## Proteome of mouse morula-stage embryos (rows 1–535 of 1606)

Compacted mouse embryos at the morula stage, a solid ball of cells that precedes formation of the blastocyst cavity, were analysed whole after the zona pellucida was removed. Proteins were quantified by label-free mass spectrometry.

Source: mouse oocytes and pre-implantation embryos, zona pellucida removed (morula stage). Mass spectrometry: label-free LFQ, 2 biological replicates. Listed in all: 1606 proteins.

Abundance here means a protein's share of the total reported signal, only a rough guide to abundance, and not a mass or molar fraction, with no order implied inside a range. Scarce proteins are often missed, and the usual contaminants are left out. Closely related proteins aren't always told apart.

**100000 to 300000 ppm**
Padi6.

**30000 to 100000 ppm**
Ldhb; Nlrp14; Nlrp5; Uchl1.

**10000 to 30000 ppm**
Actg1; Dnmt1; Hspa8; Khdc3; Nlrp4f; Ooep; Prdx1; Rps27a/Ubb/Ubc; Tle6.
Tuba1c; Uhrf1; Ywhaz.

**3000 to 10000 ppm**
Akr1b1; Bpgm; Cfl1; Ckb; Cltc; Cul1; Ddb1; Eef1a1; Eef2.
G6pdx; Gapdh; H4c1; Hist1h2af/H2ac12/H2ac15/…; Hist1h2bp/H2bc12/H2bc3/…; Hsp90aa1; Hsp90ab1; Hsp90b1; Hspd1.
Nlrp9b; Npm2; Pebp1; Pecr; Pkm; Pla2g4c; Ppia; Prdx2; Prdx4.
Ran; Rdx; Skp1; Sod1; Spin1; Tubb4b; Uba1; Ywhag; Zbed3.

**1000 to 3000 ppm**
Aass; Acat1; Actn4; Akr1a1; Aldh2; Aldh7a1; Aldh9a1; Aldoa.
Alpg; Anxa7; Arhgdia; Atp5f1a; Atp5f1b; Cand1; Cct2; Cryl1.
Dld; Ecpas; Eef1g; Eif4a1; Eno1; Flnb; Gdi2; Gdpd1.
Ggct; Gpd1l; Gsta4; Gstm5; H3c2/H3c1; Hprt1; Hspa4; Hspa5.
Hspa9; Hspe1; Hsph1; Impdh2; Kpnb1; Lcp1; Marchf5; Mdh2.
Mtmr14; Mvp; Myh9; Ncl; Nipsnap2; Nlrp4a; Nlrp4b; Nsf.
Nudt5; Oas1c; Ogdh; Paox; Pdcd6ip; Plaa; Prdx5; Rab14.
Rab1a; Rack1; Rpl12; Rps16; Rps19; Rps3; Rps4x; Rps8.
Rpsa; Rufy1; Slc25a5; Stip1; Tcp1; Tkt; Tubb2a; Ube2d3.
Vcp; Vdac3; Ywhae; Ywhaq.

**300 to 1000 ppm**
Acox3; Adss2; Afg3l2; Ak2; Ak4; Akr7a2; Anxa6; Ap1b1; Apeh; Arf1/Arf3/Arf2; Arg2; Arl8b; Arpc4; Atp5po; Atp6v1a; Bcl2l10; Bhmt; Calm3/Calm2/Calm1/…; Calr; Canx; Cct3; Cct4; Cct5; Cct6a; Cct7.
Cct8; Cfl2; Cisd1; Copa; Copb1; Copb2; Cops4; Cox4i1; Cpt2; Cs; Cse1l; Cul4b; Cycs; Dcakd; Ddx19a; Ddx21; Ddx3x/D1Pas1; Ddx5; Dlat; Dlst; Dnaja1; Dnaja2; Dnm1l; Dppa5a; Dstn.
Dync1h1; Dynll2; Echs1; Eea1; Eef1d; Eif2s1; Eif2s3x/Eif2s3y; Eif4g1; Eif5a; Elob; Eloc; Eprs1; Etfb; Ezhip; Fabp5; Fahd2a; Gatd3; Gda; Glrx; Gmds; Gnpda2; Gpi; Gps1; Gstp1/Gstp2; Gyg1.
H1-2; Hadha; Hnrnpa1; Hnrnpa2b1; Hnrnpa3; Hnrnpk; Hnrnpu; Hsd17b10; Hsd17b4; Idh3a; Immt; Ipo5; Ipo7; Isyna1; Kbtbd8; Kpna2; Ldhc; Lonp1; Mdh1; Mecr; Mgst3; Mthfd1; Myh11; Myl6; Naca.
Nap1l4; Nasp; Nlrp9a; Nme1; Npm1; Nsfl1c; Nub1; Nudc; Nutf2; Oas1d; Otub1; P4hb; Pa2g4; Pabpc1; Park7; Pcbp1; Pcna; Pdcd5; Pdia3; Pdia6; Pdxk; Pfn1; Pgam1; Pgk1; Pgs1.
Phb1; Phb2; Pitrm1; Pls1; Polr2g; Ppp2r1a; Prdx3; Psma6; Psmb5; Psmd5; Rab11b/Rab11a; Rab21; Rab2a; Rab6a/Rab6b; Rab7a; Rars1; Rpl10a; Rpl11; Rpl13; Rpl13a; Rpl14; Rpl18a; Rpl22; Rpl23a; Rpl26.
Rpl27; Rpl27a; Rpl30; Rpl6; Rpl7a; Rpl9; Rplp0; Rplp2; Rps10; Rps11; Rps12; Rps13; Rps14; Rps15a; Rps17; Rps18; Rps20; Rps25; Rps3a; Rps5; Rps7; Rps9; Set; Sfn; Slc25a3.
Slc25a31; Slc25a4; St13; Sugt1; Syncrip; Tbc1d15; Thop1; Tmem14c; Tomm34; Tpi1; Tpt1; Trim28; Trim43b; Tuba3a; Tuba4a; Tubb5; Tubb6; Tufm; Txnrd1; Uba6; Ube2k; Ube2m; Uchl3/Uchl4; Uqcrc1; Uqcrc2.
Usp9x; Vdac1; Vdac2; Wdr1; Xpo1; Ywhab; Ywhah; Zp2; Zp3.

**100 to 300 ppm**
Acp1; Acsl1; Actr3; Ada; Adprh; Ahcy; Ahsa1; Aldh4a1; Apoo.
Arcn1; Astl; Atg16l1; Atg5; Atic; Atp2a2; Atp5f1c; Atp5pb; Atp5pd.
Atp6v1b2; Cad; Cap1; Carhsp1; Cbr1; Cdk1; Chchd2; Chchd3; Cnbp.
Copg1; Cops2; Cops3; Cops5; Cops6; Cops7a; Cops8; Coro1c; Cox5a.
Crym; Ctps1; Cyb5r3; Daglb; Ddost; Ddt; Ddx39a; Dhx9; Dnaja4.
Dnajc7; Dppa3; Edc4; Eef1b; Eif2s2; Eif3a; Eif3b; Eif3c; Eif3l.
Fbp1; Fbxo15; Fbxw15; Fh; Fkbp4; Gabarapl2; Galm; Gars1; Gbe1.
Gcsh; Get3; Glrx3; Glul; Gstt2; Guca1a; H2ac20/Hist2h2aa1; Hadhb; Hmgb2.
Hnrnpab; Hnrnpc; Hnrnpd; Hnrnpf; Hspa4l; Iars1; Idh1; Idh3g; Lmnb1.
Lrpap1; Lrrc47; Lrrc59; Map4; Mat2a; Me2; Mif; Miox; Mybbp1a.
Naa50; Nap1l1; Ndufa4; Nexn; Nlrp4e; Oog1; Pafah1b1; Pafah1b3; Pc.
Pdha1; Pdhb; Pdzk1; Pfdn1; Pfdn2; Pgd; Phgdh; Ppa1; Ppib.
Ppp1ca; Prps1; Prune1; Psat1; Psma3; Psma4; Psma5; Psma7; Psmb1.
Psmb3; Psmb6; Psmc2; Psmd11; Psmd2; Psmd3; Psmd9; Ptbp1; Qars1.
Qdpr; Rab4a; Rab5c; Rac1/Rac2/Rac3; Rad23b; Ranbp1; Rbbp7; Rfc4; Rgn.
Rhoa/Rhoc; Rhot1; Rnf114; Rpl10/Rpl10l; Rpl15; Rpl18; Rpl19; Rpl21; Rpl23.
Rpl24; Rpl28; Rpl3; Rpl31; Rpl34; Rpl35a; Rpl36a; Rpl37a; Rpl38.
Rpl4; Rpl5; Rpl8; Rpn2; Rps23; Rps26; Rps27; Rps28; Ruvbl1.
Sdha; Serbp1; Sfpq; Slc25a15; Smarca5; Snx12; Snx3; Sod2; Sord.
Sptan1; Srm; Srsf3; Stoml2; Sub1; Tacc3; Tbca; Tfrc; Tigar.
Tmed10; Tpd52; Tpmt; Tpp2; Ttc9c; Tubb2b; Tubb3; Ube2n; Ube2v1.
Ubqln1; Upp1; Uso1; Usp5; Vamp7; Vapa; Vps35; Xpo7.

Core histones (H4, H2A and H2B) and translation and nuclear transport factors such as Eef2 and Ran appear among the abundant proteins, reflecting growing cell number and embryonic protein synthesis. Maternal proteins including Padi6, Nlrp14, Nlrp5 and Tle6 are still highly ranked.